**Chlorocebus sabaeus WDR6 (WD repeat domain 6)**

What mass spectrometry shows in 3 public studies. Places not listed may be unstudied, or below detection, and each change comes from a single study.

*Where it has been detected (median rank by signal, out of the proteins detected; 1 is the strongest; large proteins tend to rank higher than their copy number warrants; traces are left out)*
  Vero E6 cells (Chlorocebus sabaeus with Severe acute respiratory syndrome coronavirus 2); #2800 of 5200 (2 studies, 2000 to 3600)
  Vero E6 cells; #3100 of 5100 (2 studies, 2700 to 3500)
  COS-7 cells; #3900 of 7900 (1 study)